**HexCer 42:1;O4**

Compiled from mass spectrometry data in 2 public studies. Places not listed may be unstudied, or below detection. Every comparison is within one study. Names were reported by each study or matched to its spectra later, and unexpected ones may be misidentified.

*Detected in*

shoot (Arabidopsis thaliana)	1 study
tongue (Homo sapiens)	1 study
ear skin (Mus musculus)	1 study